## DNA-3-methyladenine glycosidase (tag) in Staphylococcus aureus

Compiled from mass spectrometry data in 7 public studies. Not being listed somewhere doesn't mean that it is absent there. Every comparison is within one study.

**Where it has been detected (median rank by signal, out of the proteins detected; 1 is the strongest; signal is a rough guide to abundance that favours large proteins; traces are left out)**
cultured cells  rank 820 of 1500 (6 studies, 560 to 1300)

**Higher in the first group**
16 h vs 3 h of growth — cells of Staphylococcus aureus USA300 LAC grown in TSB — 1.5× (n=4)
16 h vs 3 h of growth — secreted proteins from Staphylococcus aureus USA300 LAC cultures grown in TSB — 2.2× (n=4)
cefazolin (16 µg/mL) vs untreated — Staphylococcus aureus USA300 JE2 cultures in BHI broth — 3.4× (n=3)
growth in milk vs growth on bovine serum — Staphylococcus aureus JE2 (MRSA) cultures grown on agar — 1.8× (n=5)

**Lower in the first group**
6 µM L15 (5 h) vs DMSO — Staphylococcus aureus USA300 Lac (JE2) cells — 1.6× (n=4)
growth on bovine serum vs growth on BHI — Staphylococcus aureus JE2 (MRSA) cultures grown on agar — 2.9× (n=5)
growth in milk vs growth on BHI — Staphylococcus aureus JE2 (MRSA) cultures grown on agar — 1.5× (n=5)